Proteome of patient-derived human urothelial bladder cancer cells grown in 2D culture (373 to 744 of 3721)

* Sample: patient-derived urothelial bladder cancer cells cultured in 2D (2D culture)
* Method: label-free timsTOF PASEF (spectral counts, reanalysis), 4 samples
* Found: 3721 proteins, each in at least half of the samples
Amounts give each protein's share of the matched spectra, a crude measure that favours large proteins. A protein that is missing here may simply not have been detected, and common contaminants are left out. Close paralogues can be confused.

* RPS9 Small ribosomal subunit protein uS4 [P46781] — 0.062%
* PA2G4 Proliferation-associated protein 2G4 [Q9UQ80] — 0.062%
* CASK Peripheral plasma membrane protein CASK [O14936] — 0.062%
* RNPEP Aminopeptidase B [Q9H4A4] — 0.062%
* VAPA Vesicle-associated membrane protein-associated protein A [Q9P0L0] — 0.061%
* SLC25A5 ADP/ATP translocase 2 [P05141] — 0.061%
* NUP205 Nuclear pore complex protein Nup205 [Q92621] — 0.061%
* TNKS1BP1 182 kDa tankyrase-1-binding protein [Q9C0C2] — 0.061%
* SAMHD1 Deoxynucleoside triphosphate triphosphohydrolase SAMHD1 [Q9Y3Z3] — 0.061%
* LAP3 Cytosol aminopeptidase [P28838] — 0.061%
* NME2 Nucleoside diphosphate kinase B [P22392] — 0.06%
* LETM1 Mitochondrial proton/calcium exchanger protein [O95202] — 0.06%
* CKAP5 Cytoskeleton-associated protein 5 [Q14008] — 0.06%
* CNDP2 Cytosolic non-specific dipeptidase [Q96KP4] — 0.06%
* RAB1A Ras-related protein Rab-1A [P62820] — 0.06%
* EFTUD2 116 kDa U5 small nuclear ribonucleoprotein component [Q15029] — 0.06%
* ANXA10 Annexin A10 [Q9UJ72] — 0.06%
* KYNU Kynureninase [Q16719] — 0.06%
* UQCRC2 Cytochrome b-c1 complex subunit 2, mitochondrial [P22695] — 0.06%
* ACADVL Very long-chain specific acyl-CoA dehydrogenase, mitochondrial [P49748] — 0.06%
* MX1 Interferon-induced GTP-binding protein Mx1 [P20591] — 0.06%
* HNRNPA3 Heterogeneous nuclear ribonucleoprotein A3 [P51991] — 0.059%
* LONP1 Lon protease homolog, mitochondrial [P36776] — 0.059%
* PSMD13 26S proteasome non-ATPase regulatory subunit 13 [Q9UNM6] — 0.059%
* SERPINH1 Serpin H1 [P50454] — 0.059%
* PLOD2 Procollagen-lysine,2-oxoglutarate 5-dioxygenase 2 [O00469] — 0.059%
* PSMA3 Proteasome subunit alpha type-3 [P25788] — 0.059%
* P4HA2 Prolyl 4-hydroxylase subunit alpha-2 [O15460] — 0.058%
* TMSB4X Thymosin beta-4 [P62328] — 0.058%
* TPM3 Tropomyosin alpha-3 chain [P06753] — 0.058%
* CBR1 Carbonyl reductase [NADPH] 1 [P16152] — 0.058%
* TXNDC5 Thioredoxin domain-containing protein 5 [Q8NBS9] — 0.058%
* PITPNB Phosphatidylinositol transfer protein beta isoform [P48739] — 0.058%
* SCP2 Sterol carrier protein 2 [P22307] — 0.058%
* NARS1 Asparagine--tRNA ligase, cytoplasmic [O43776] — 0.058%
* MDH2 Malate dehydrogenase, mitochondrial [P40926] — 0.058%
* POR NADPH--cytochrome P450 reductase [P16435] — 0.058%
* CHP1 Calcineurin B homologous protein 1 [Q99653] — 0.057%
* NIBAN2 Protein Niban 2 [Q96TA1] — 0.057%
* EIF3F Eukaryotic translation initiation factor 3 subunit F [O00303] — 0.057%
* RAB7A Ras-related protein Rab-7a [P51149] — 0.057%
* MACROH2A1 Core histone macro-H2A.1 [O75367] — 0.057%
* TRIM29 Tripartite motif-containing protein 29 [Q14134] — 0.057%
* EEF1G Elongation factor 1-gamma [P26641] — 0.057%
* SERPINB6 Serpin B6 [P35237] — 0.057%
* ANXA5 Annexin A5 [P08758] — 0.057%
* ECHS1 Enoyl-CoA hydratase, mitochondrial [P30084] — 0.057%
* GTPBP4 GTP-binding protein 4 [Q9BZE4] — 0.057%
* MCM6 DNA replication licensing factor MCM6 [Q14566] — 0.056%
* SGPL1 Sphingosine-1-phosphate lyase 1 [O95470] — 0.056%
* STOML2 Stomatin-like protein 2, mitochondrial [Q9UJZ1] — 0.056%
* ALDH7A1 Alpha-aminoadipic semialdehyde dehydrogenase [P49419] — 0.056%
* DKC1 H/ACA ribonucleoprotein complex subunit DKC1 [O60832] — 0.056%
* MOGS Mannosyl-oligosaccharide glucosidase [Q13724] — 0.056%
* ABCD3 ATP-binding cassette sub-family D member 3 [P28288] — 0.056%
* CCAR2 Cell cycle and apoptosis regulator protein 2 [Q8N163] — 0.056%
* CPOX Oxygen-dependent coproporphyrinogen-III oxidase, mitochondrial [P36551] — 0.056%
* AGPS Alkyldihydroxyacetonephosphate synthase, peroxisomal [O00116] — 0.056%
* UBA6 Ubiquitin-like modifier-activating enzyme 6 [A0AVT1] — 0.056%
* SPAG9 C-Jun-amino-terminal kinase-interacting protein 4 [O60271] — 0.056%
* PSMA1 Proteasome subunit alpha type-1 [P25786] — 0.056%
* SLC25A3 Solute carrier family 25 member 3 [Q00325] — 0.056%
* ACAA2 3-ketoacyl-CoA thiolase, mitochondrial [P42765] — 0.056%
* GLRX3 Glutaredoxin-3 [O76003] — 0.056%
* RPL10A Large ribosomal subunit protein uL1 [P62906] — 0.055%
* PPM1G Protein phosphatase 1G [O15355] — 0.055%
* GSN Gelsolin [P06396] — 0.055%
* RRM2 Ribonucleoside-diphosphate reductase subunit M2 [P31350] — 0.055%
* ATP5PB ATP synthase peripheral stalk subunit b, mitochondrial [P24539] — 0.055%
* SEPTIN7 Septin-7 [Q16181] — 0.055%
* GTF2I General transcription factor II-I [P78347] — 0.055%
* NAPA Alpha-soluble NSF attachment protein [P54920] — 0.055%
* FDXR NADPH:adrenodoxin oxidoreductase, mitochondrial [P22570] — 0.055%
* EEF1D Elongation factor 1-delta [P29692] — 0.055%
* DDX39B Spliceosome RNA helicase DDX39B [Q13838] — 0.055%
* GARS1 Glycine--tRNA ligase [P41250] — 0.055%
* ANXA4 Annexin A4 [P09525] — 0.055%
* SERBP1 SERPINE1 mRNA-binding protein 1 [Q8NC51] — 0.055%
* HCFC1 Host cell factor 1 [P51610] — 0.055%
* TMEM43 Transmembrane protein 43 [Q9BTV4] — 0.055%
* CYP2S1 Cytochrome P450 2S1 [Q96SQ9] — 0.054%
* PRPF6 Pre-mRNA-processing factor 6 [O94906] — 0.054%
* NAP1L1 Nucleosome assembly protein 1-like 1 [P55209] — 0.054%
* SRP68 Signal recognition particle subunit SRP68 [Q9UHB9] — 0.054%
* DDX18 ATP-dependent RNA helicase DDX18 [Q9NVP1] — 0.054%
* ACOX1 Peroxisomal acyl-coenzyme A oxidase 1 [Q15067] — 0.054%
* RNF213 E3 ubiquitin-protein ligase RNF213 [Q63HN8] — 0.054%
* GPX2 Glutathione peroxidase 2 [P18283] — 0.054%
* RPL17 Large ribosomal subunit protein uL22 [P18621] — 0.054%
* RBM14 RNA-binding protein 14 [Q96PK6] — 0.053%
* PSMD6 26S proteasome non-ATPase regulatory subunit 6 [Q15008] — 0.053%
* CAPN2 Calpain-2 catalytic subunit [P17655] — 0.053%
* RTCB RNA-splicing ligase RtcB homolog [Q9Y3I0] — 0.053%
* CCT6A T-complex protein 1 subunit zeta [P40227] — 0.053%
* NME1 Nucleoside diphosphate kinase A [P15531] — 0.053%
* TALDO1 Transaldolase [P37837] — 0.053%
* HMOX2 Heme oxygenase 2 [P30519] — 0.053%
* NAA15 N-alpha-acetyltransferase 15, NatA auxiliary subunit [Q9BXJ9] — 0.053%
* COX4I1 Cytochrome c oxidase subunit 4 isoform 1, mitochondrial [P13073] — 0.053%
* AP2A1 AP-2 complex subunit alpha-1 [O95782] — 0.053%
* DDOST Dolichyl-diphosphooligosaccharide--protein glycosyltransferase 48 kDa subunit [P39656] — 0.053%
* ALDH18A1 Delta-1-pyrroline-5-carboxylate synthase [P54886] — 0.053%
* RBMX RNA-binding motif protein, X chromosome [P38159] — 0.053%
* CYFIP1 Cytoplasmic FMR1-interacting protein 1 [Q7L576] — 0.053%
* SERPINB5 Serpin B5 [P36952] — 0.053%
* CAPZA1 F-actin-capping protein subunit alpha-1 [P52907] — 0.052%
* GFPT1 Glutamine--fructose-6-phosphate aminotransferase [isomerizing] 1 [Q06210] — 0.052%
* YBX3 Y-box-binding protein 3 [P16989] — 0.052%
* TPI1 Triosephosphate isomerase [P60174] — 0.052%
* NLRP2 NACHT, LRR and PYD domains-containing protein 2 [Q9NX02] — 0.052%
* MTDH Protein LYRIC [Q86UE4] — 0.052%
* POLR2A DNA-directed RNA polymerase II subunit RPB1 [P24928] — 0.052%
* PPP2R1A Serine/threonine-protein phosphatase 2A 65 kDa regulatory subunit A alpha isoform [P30153] — 0.052%
* CTNNB1 Catenin beta-1 [P35222] — 0.052%
* CAPZB F-actin-capping protein subunit beta [P47756] — 0.052%
* DDX46 Probable ATP-dependent RNA helicase DDX46 [Q7L014] — 0.051%
* FARSA Phenylalanine--tRNA ligase alpha subunit [Q9Y285] — 0.051%
* S100P Protein S100-P [P25815] — 0.051%
* PAICS Bifunctional phosphoribosylaminoimidazole carboxylase/phosphoribosylaminoimidazole succinocarboxamide synthetase [P22234] — 0.051%
* GBE1 1,4-alpha-glucan-branching enzyme [Q04446] — 0.051%
* HNRNPD Heterogeneous nuclear ribonucleoprotein D0 [Q14103] — 0.051%
* ANXA8 Annexin A8 [P13928] — 0.051%
* PDCD11 Protein RRP5 homolog [Q14690] — 0.051%
* PUF60 Poly(U)-binding-splicing factor PUF60 [Q9UHX1] — 0.051%
* DLD Dihydrolipoyl dehydrogenase, mitochondrial [P09622] — 0.051%
* SAMD9 Sterile alpha motif domain-containing protein 9 [Q5K651] — 0.051%
* IFI16 Gamma-interferon-inducible protein 16 [Q16666] — 0.051%
* SLC25A24 Mitochondrial adenyl nucleotide antiporter SLC25A24 [Q6NUK1] — 0.051%
* UGP2 UTP--glucose-1-phosphate uridylyltransferase [Q16851] — 0.051%
* SLC25A13 Electrogenic aspartate/glutamate antiporter SLC25A13, mitochondrial [Q9UJS0] — 0.051%
* ALDH1A1 Aldehyde dehydrogenase 1A1 [P00352] — 0.051%
* RECQL ATP-dependent DNA helicase Q1 [P46063] — 0.051%
* SEC16A Protein transport protein Sec16A [O15027] — 0.051%
* USO1 General vesicular transport factor p115 [O60763] — 0.051%
* LRRC59 Leucine-rich repeat-containing protein 59 [Q96AG4] — 0.05%
* ATP2B1 Plasma membrane calcium-transporting ATPase 1 [P20020] — 0.05%
* SNRNP70 U1 small nuclear ribonucleoprotein 70 kDa [P08621] — 0.05%
* RPLP2 Large ribosomal subunit protein P2 [P05387] — 0.05%
* EIF3M Eukaryotic translation initiation factor 3 subunit M [Q7L2H7] — 0.05%
* H1-4 Histone H1.4 [P10412] — 0.05%
* PSMC6 26S proteasome regulatory subunit 10B [P62333] — 0.05%
* NUMA1 Nuclear mitotic apparatus protein 1 [Q14980] — 0.05%
* ATP6V1A V-type proton ATPase catalytic subunit A [P38606] — 0.05%
* RALY RNA-binding protein Raly [Q9UKM9] — 0.05%
* FUBP3 Far upstream element-binding protein 3 [Q96I24] — 0.05%
* CYB5R1 NADH-cytochrome b5 reductase 1 [Q9UHQ9] — 0.05%
* SEC31A Protein transport protein Sec31A [O94979] — 0.05%
* PSME2 Proteasome activator complex subunit 2 [Q9UL46] — 0.05%
* PCBP1 Poly(rC)-binding protein 1 [Q15365] — 0.05%
* MACF1 Microtubule-actin cross-linking factor 1, isoforms 1/2/3/4/5 [Q9UPN3] — 0.05%
* PLIN2 Perilipin-2 [Q99541] — 0.05%
* FBL rRNA 2'-O-methyltransferase fibrillarin [P22087] — 0.05%
* ITPR3 Inositol 1,4,5-trisphosphate-gated calcium channel ITPR3 [Q14573] — 0.05%
* BCLAF1 Bcl-2-associated transcription factor 1 [Q9NYF8] — 0.049%
* CACYBP Calcyclin-binding protein [Q9HB71] — 0.049%
* PPA1 Inorganic pyrophosphatase [Q15181] — 0.049%
* SAE1 SUMO-activating enzyme subunit 1 [Q9UBE0] — 0.049%
* CNPY2 Protein canopy homolog 2 [Q9Y2B0] — 0.049%
* SSRP1 FACT complex subunit SSRP1 [Q08945] — 0.049%
* NUP93 Nuclear pore complex protein Nup93 [Q8N1F7] — 0.049%
* FAM162A Protein FAM162A [Q96A26] — 0.049%
* TTLL12 Tubulin--tyrosine ligase-like protein 12 [Q14166] — 0.049%
* SEC24C Protein transport protein Sec24C [P53992] — 0.049%
* LMAN2 Vesicular integral-membrane protein VIP36 [Q12907] — 0.049%
* PTPN1 Tyrosine-protein phosphatase non-receptor type 1 [P18031] — 0.048%
* DIAPH1 Protein diaphanous homolog 1 [O60610] — 0.048%
* CSNK2A1 Casein kinase II subunit alpha [P68400] — 0.048%
* SDHA Succinate dehydrogenase [ubiquinone] flavoprotein subunit, mitochondrial [P31040] — 0.048%
* EIF2S3 Eukaryotic translation initiation factor 2 subunit 3 [P41091] — 0.048%
* ETFB Electron transfer flavoprotein subunit beta [P38117] — 0.048%
* PMPCA Mitochondrial-processing peptidase subunit alpha [Q10713] — 0.048%
* HINT1 Adenosine 5'-monophosphoramidase HINT1 [P49773] — 0.048%
* RPL7A Large ribosomal subunit protein eL8 [P62424] — 0.048%
* SCFD1 Sec1 family domain-containing protein 1 [Q8WVM8] — 0.048%
* MYL12B Myosin regulatory light chain 12B [O14950] — 0.048%
* CKB Creatine kinase B-type [P12277] — 0.048%
* PSMA2 Proteasome subunit alpha type-2 [P25787] — 0.048%
* WARS1 Tryptophan--tRNA ligase, cytoplasmic [P23381] — 0.048%
* MAT2A S-adenosylmethionine synthase isoform type-2 [P31153] — 0.048%
* DLST Dihydrolipoyllysine-residue succinyltransferase component of 2-oxoglutarate dehydrogenase complex, mitochondrial [P36957] — 0.048%
* ERP29 Endoplasmic reticulum resident protein 29 [P30040] — 0.048%
* VASP Vasodilator-stimulated phosphoprotein [P50552] — 0.048%
* DEK Protein DEK [P35659] — 0.048%
* MSH6 DNA mismatch repair protein Msh6 [P52701] — 0.048%
* WDR36 WD repeat-containing protein 36 [Q8NI36] — 0.048%
* PES1 Pescadillo homolog [O00541] — 0.047%
* RAB2A Ras-related protein Rab-2A [P61019] — 0.047%
* STT3A Dolichyl-diphosphooligosaccharide--protein glycosyltransferase subunit STT3A [P46977] — 0.047%
* TRIM16 Tripartite motif-containing protein 16 [O95361] — 0.047%
* LRRFIP1 Leucine-rich repeat flightless-interacting protein 1 [Q32MZ4] — 0.047%
* SRP72 Signal recognition particle subunit SRP72 [O76094] — 0.047%
* PSMB5 Proteasome subunit beta type-5 [P28074] — 0.047%
* RAB5C Ras-related protein Rab-5C [P51148] — 0.047%
* PTPN11 Tyrosine-protein phosphatase non-receptor type 11 [Q06124] — 0.047%
* EIF4B Eukaryotic translation initiation factor 4B [P23588] — 0.047%
* CTNND1 Catenin delta-1 [O60716] — 0.046%
* PNP Purine nucleoside phosphorylase [P00491] — 0.046%
* HNRNPH3 Heterogeneous nuclear ribonucleoprotein H3 [P31942] — 0.046%
* USP9X Ubiquitin carboxyl-terminal hydrolase 9X [Q93008] — 0.046%
* COPG1 Coatomer subunit gamma-1 [Q9Y678] — 0.046%
* SART3 Spliceosome associated factor 3, U4/U6 recycling protein [Q15020] — 0.046%
* RANGAP1 Ran GTPase-activating protein 1 [P46060] — 0.046%
* AGL Glycogen debranching enzyme [P35573] — 0.046%
* PNN Pinin [Q9H307] — 0.046%
* ARL8B ADP-ribosylation factor-like protein 8B [Q9NVJ2] — 0.046%
* ATP6V1B2 V-type proton ATPase subunit B, brain isoform [P21281] — 0.046%
* RPS18 Small ribosomal subunit protein uS13 [P62269] — 0.046%
* ATP5PD ATP synthase peripheral stalk subunit d, mitochondrial [O75947] — 0.046%
* ALDOC Fructose-bisphosphate aldolase C [P09972] — 0.046%
* SUB1 Activated RNA polymerase II transcriptional coactivator p15 [P53999] — 0.046%
* THRAP3 Thyroid hormone receptor-associated protein 3 [Q9Y2W1] — 0.046%
* PLA2G4A Cytosolic phospholipase A2 [P47712] — 0.046%
* SMC4 Structural maintenance of chromosomes protein 4 [Q9NTJ3] — 0.046%
* STT3B Dolichyl-diphosphooligosaccharide--protein glycosyltransferase subunit STT3B [Q8TCJ2] — 0.045%
* RBBP7 Histone-binding protein RBBP7 [Q16576] — 0.045%
* DYNC1I2 Cytoplasmic dynein 1 intermediate chain 2 [Q13409] — 0.045%
* ACTR3 Actin-related protein 3 [P61158] — 0.045%
* IDH3A Isocitrate dehydrogenase [NAD] subunit alpha, mitochondrial [P50213] — 0.045%
* NIT2 Omega-amidase NIT2 [Q9NQR4] — 0.045%
* IPO7 Importin-7 [O95373] — 0.045%
* BCAT2 Branched-chain-amino-acid aminotransferase, mitochondrial [O15382] — 0.045%
* TPD52L2 Tumor protein D54 [O43399] — 0.045%
* HMGB1 High mobility group protein B1 [P09429] — 0.045%
* BAG3 BAG family molecular chaperone regulator 3 [O95817] — 0.045%
* SAFB Scaffold attachment factor B1 [Q15424] — 0.045%
* TNPO1 Transportin-1 [Q92973] — 0.045%
* SF3A3 Splicing factor 3A subunit 3 [Q12874] — 0.045%
* CMPK1 UMP-CMP kinase [P30085] — 0.045%
* APEH Acylamino-acid-releasing enzyme [P13798] — 0.045%
* RPS5 Small ribosomal subunit protein uS7 [P46782] — 0.045%
* RCC2 Protein RCC2 [Q9P258] — 0.045%
* HDAC1 Histone deacetylase 1 [Q13547] — 0.045%
* ACO1 Cytoplasmic aconitate hydratase [P21399] — 0.045%
* HNRNPAB Heterogeneous nuclear ribonucleoprotein A/B [Q99729] — 0.045%
* ILF2 Interleukin enhancer-binding factor 2 [Q12905] — 0.045%
* ZMPSTE24 CAAX prenyl protease 1 homolog [O75844] — 0.045%
* PCYOX1 Prenylcysteine oxidase 1 [Q9UHG3] — 0.045%
* LASP1 LIM and SH3 domain protein 1 [Q14847] — 0.044%
* NOP2 28S rRNA (cytosine(4447)-C(5))-methyltransferase [P46087] — 0.044%
* NCLN BOS complex subunit NCLN [Q969V3] — 0.044%
* HK2 Hexokinase-2 [P52789] — 0.044%
* RPL23A Large ribosomal subunit protein uL23 [P62750] — 0.044%
* ACOT9 Acyl-coenzyme A thioesterase 9, mitochondrial [Q9Y305] — 0.044%
* RPL13 Large ribosomal subunit protein eL13 [P26373] — 0.044%
* NUP133 Nuclear pore complex protein Nup133 [Q8WUM0] — 0.044%
* ETF1 Eukaryotic peptide chain release factor subunit 1 [P62495] — 0.044%
* PRPF40A Pre-mRNA-processing factor 40 homolog A [O75400] — 0.044%
* ARF3 ADP-ribosylation factor 3 [P61204] — 0.044%
* GFM1 Elongation factor G, mitochondrial [Q96RP9] — 0.044%
* PRMT5 Protein arginine N-methyltransferase 5 [O14744] — 0.044%
* GSTP1 Glutathione S-transferase P [P09211] — 0.044%
* PRDX5 Peroxiredoxin-5, mitochondrial [P30044] — 0.044%
* SRRT Serrate RNA effector molecule homolog [Q9BXP5] — 0.044%
* EIF2A Eukaryotic translation initiation factor 2A [Q9BY44] — 0.043%
* PDHB Pyruvate dehydrogenase E1 component subunit beta, mitochondrial [P11177] — 0.043%
* AK3 GTP:AMP phosphotransferase AK3, mitochondrial [Q9UIJ7] — 0.043%
* RPRD1B Regulation of nuclear pre-mRNA domain-containing protein 1B [Q9NQG5] — 0.043%
* PLIN3 Perilipin-3 [O60664] — 0.043%
* YARS1 Tyrosine--tRNA ligase, cytoplasmic [P54577] — 0.043%
* EPB41L1 Band 4.1-like protein 1 [Q9H4G0] — 0.043%
* CPT2 Carnitine O-palmitoyltransferase 2, mitochondrial [P23786] — 0.043%
* UBA2 SUMO-activating enzyme subunit 2 [Q9UBT2] — 0.043%
* PDHA1 Pyruvate dehydrogenase E1 component subunit alpha, somatic form, mitochondrial [P08559] — 0.043%
* HSPE1 10 kDa heat shock protein, mitochondrial [P61604] — 0.043%
* ITGAV Integrin alpha-V [P06756] — 0.043%
* MCCC2 Methylcrotonoyl-CoA carboxylase beta chain, mitochondrial [Q9HCC0] — 0.043%
* TMOD3 Tropomodulin-3 [Q9NYL9] — 0.043%
* CORO1C Coronin-1C [Q9ULV4] — 0.043%
* SRRM1 Serine/arginine repetitive matrix protein 1 [Q8IYB3] — 0.043%
* TRIM25 E3 ubiquitin/ISG15 ligase TRIM25 [Q14258] — 0.043%
* RPS13 Small ribosomal subunit protein uS15 [P62277] — 0.043%
* SLC12A2 Solute carrier family 12 member 2 [P55011] — 0.043%
* ALDH3A1 Aldehyde dehydrogenase, dimeric NADP-preferring [P30838] — 0.043%
* PAK2 Serine/threonine-protein kinase PAK 2 [Q13177] — 0.043%
* SACM1L Phosphatidylinositol-3-phosphatase SAC1 [Q9NTJ5] — 0.043%
* CDC37 Hsp90 co-chaperone Cdc37 [Q16543] — 0.042%
* NAT10 RNA cytidine acetyltransferase [Q9H0A0] — 0.042%
* CDC5L Cell division cycle 5-like protein [Q99459] — 0.042%
* VAT1 Synaptic vesicle membrane protein VAT-1 homolog [Q99536] — 0.042%
* CLPTM1 Putative lipid scramblase CLPTM1 [O96005] — 0.042%
* DNAJA1 DnaJ homolog subfamily A member 1 [P31689] — 0.042%
* PDIA6 Protein disulfide-isomerase A6 [Q15084] — 0.042%
* U2SURP U2 snRNP-associated SURP motif-containing protein [O15042] — 0.042%
* BLVRB Flavin reductase (NADPH) [P30043] — 0.042%
* CCDC47 PAT complex subunit CCDC47 [Q96A33] — 0.042%
* PCNA Proliferating cell nuclear antigen [P12004] — 0.042%
* SORD Sorbitol dehydrogenase [Q00796] — 0.042%
* ME2 NAD-dependent malic enzyme, mitochondrial [P23368] — 0.042%
* OPA1 Dynamin-like GTPase OPA1, mitochondrial [O60313] — 0.042%
* NUDT5 ADP-sugar pyrophosphatase [Q9UKK9] — 0.042%
* OLA1 Obg-like ATPase 1 [Q9NTK5] — 0.042%
* RACK1 Small ribosomal subunit protein RACK1 [P63244] — 0.042%
* EEF1A1 Elongation factor 1-alpha 1 [P68104] — 0.042%
* GNPDA1 Glucosamine-6-phosphate deaminase 1 [P46926] — 0.042%
* BAG6 Large proline-rich protein BAG6 [P46379] — 0.042%
* CNP 2',3'-cyclic-nucleotide 3'-phosphodiesterase [P09543] — 0.042%
* ELAVL1 ELAV-like protein 1 [Q15717] — 0.041%
* TOMM70 Mitochondrial import receptor subunit TOM70 [O94826] — 0.041%
* AK2 Adenylate kinase 2, mitochondrial [P54819] — 0.041%
* RAB11B Ras-related protein Rab-11B [Q15907] — 0.041%
* CARS1 Cysteine--tRNA ligase, cytoplasmic [P49589] — 0.041%
* RPL5 Large ribosomal subunit protein uL18 [P46777] — 0.041%
* HSD17B10 3-hydroxyacyl-CoA dehydrogenase type-2 [Q99714] — 0.041%
* DDX6 Probable ATP-dependent RNA helicase DDX6 [P26196] — 0.041%
* FLII Protein flightless-1 homolog [Q13045] — 0.041%
* SART1 U4/U6.U5 tri-snRNP-associated protein 1 [O43290] — 0.041%
* MYL6 Myosin light polypeptide 6 [P60660] — 0.041%
* ENAH Protein enabled homolog [Q8N8S7] — 0.041%
* RBM12 RNA-binding protein 12 [Q9NTZ6] — 0.041%
* ACTR1A Alpha-centractin [P61163] — 0.041%
* TRMT6 tRNA (adenine(58)-N(1))-methyltransferase non-catalytic subunit TRM6 [Q9UJA5] — 0.041%
* RPL23 Large ribosomal subunit protein uL14 [P62829] — 0.041%
* EIF3H Eukaryotic translation initiation factor 3 subunit H [O15372] — 0.041%
* DDX24 ATP-dependent RNA helicase DDX24 [Q9GZR7] — 0.041%
* DCTN2 Dynactin subunit 2 [Q13561] — 0.041%
* AGR2 Anterior gradient protein 2 homolog [O95994] — 0.041%
* NCBP1 Nuclear cap-binding protein subunit 1 [Q09161] — 0.041%
* TMX3 Protein disulfide-isomerase TMX3 [Q96JJ7] — 0.041%
* IDH2 Isocitrate dehydrogenase [NADP], mitochondrial [P48735] — 0.041%
* GRPEL1 GrpE protein homolog 1, mitochondrial [Q9HAV7] — 0.041%
* PSMA7 Proteasome subunit alpha type-7 [O14818] — 0.041%
* RPS14 Small ribosomal subunit protein uS11 [P62263] — 0.041%
* SAR1A Small COPII coat GTPase SAR1A [Q9NR31] — 0.041%
* RPS6 Small ribosomal subunit protein eS6 [P62753] — 0.041%
* MAPK1 Mitogen-activated protein kinase 1 [P28482] — 0.041%
* PRPF31 U4/U6 small nuclear ribonucleoprotein Prp31 [Q8WWY3] — 0.041%
* INF2 Inverted formin-2 [Q27J81] — 0.041%
* AFG3L2 Mitochondrial inner membrane m-AAA protease component AFG3L2 [Q9Y4W6] — 0.041%
* NUP153 Nuclear pore complex protein Nup153 [P49790] — 0.041%
* YWHAH 14-3-3 protein eta [Q04917] — 0.041%
* ARHGDIA Rho GDP-dissociation inhibitor 1 [P52565] — 0.04%
* SEC23IP SEC23-interacting protein [Q9Y6Y8] — 0.04%
* PARK7 Parkinson disease protein 7 [Q99497] — 0.04%
* NADSYN1 Glutamine-dependent NAD(+) synthetase [Q6IA69] — 0.04%
* ERP44 Endoplasmic reticulum resident protein 44 [Q9BS26] — 0.04%
* EIF5 Eukaryotic translation initiation factor 5 [P55010] — 0.04%
* VPS26A Vacuolar protein sorting-associated protein 26A [O75436] — 0.04%
* HP1BP3 Heterochromatin protein 1-binding protein 3 [Q5SSJ5] — 0.04%
* PRMT1 Protein arginine N-methyltransferase 1 [Q99873] — 0.04%
* TMED2 Transmembrane emp24 domain-containing protein 2 [Q15363] — 0.04%
* HNRNPC Heterogeneous nuclear ribonucleoproteins C1/C2 [P07910] — 0.04%
* BZW1 eIF5-mimic protein 2 [Q7L1Q6] — 0.04%
* TCOF1 Treacle protein [Q13428] — 0.04%
* GOLGA2 Golgin subfamily A member 2 [Q08379] — 0.04%
* OSBPL8 Oxysterol-binding protein-related protein 8 [Q9BZF1] — 0.039%
* ARHGEF1 Rho guanine nucleotide exchange factor 1 [Q92888] — 0.039%
* PAPOLA Poly(A) polymerase alpha [P51003] — 0.039%
* PPP1CA Serine/threonine-protein phosphatase PP1-alpha catalytic subunit [P62136] — 0.039%
* RBM39 RNA-binding protein 39 [Q14498] — 0.039%
* TBCA Tubulin-specific chaperone A [O75347] — 0.039%
* TPP2 Tripeptidyl-peptidase 2 [P29144] — 0.039%
* NUDT21 Cleavage and polyadenylation specificity factor subunit 5 [O43809] — 0.039%
* UBQLN2 Ubiquilin-2 [Q9UHD9] — 0.039%
* RPS10 Small ribosomal subunit protein eS10 [P46783] — 0.039%
* UFL1 E3 UFM1-protein ligase 1 [O94874] — 0.039%
* H2BC11 Histone H2B type 1-J [P06899] — 0.038%
* NDRG1 Protein NDRG1 [Q92597] — 0.038%
* HARS1 Histidine--tRNA ligase, cytoplasmic [P12081] — 0.038%
* RPL18 Large ribosomal subunit protein eL18 [Q07020] — 0.038%
* RAN GTP-binding nuclear protein Ran [P62826] — 0.038%
* FAM120A Constitutive coactivator of PPAR-gamma-like protein 1 [Q9NZB2] — 0.038%
* GSTO1 Glutathione S-transferase omega-1 [P78417] — 0.038%
* KLHDC7B Kelch domain-containing protein 7B [Q96G42] — 0.038%
* DBNL Drebrin-like protein [Q9UJU6] — 0.038%
* ANP32A Acidic leucine-rich nuclear phosphoprotein 32 family member A [P39687] — 0.038%
* RPS17 Small ribosomal subunit protein eS17 [P08708] — 0.038%
* LARP1 La-related protein 1 [Q6PKG0] — 0.038%
* VDAC2 Non-selective voltage-gated ion channel VDAC2 [P45880] — 0.038%
* RPL10 Large ribosomal subunit protein uL16 [P27635] — 0.038%
* SMS Spermine synthase [P52788] — 0.038%
* ACIN1 Apoptotic chromatin condensation inducer in the nucleus [Q9UKV3] — 0.038%
* TFAM Transcription factor A, mitochondrial [Q00059] — 0.038%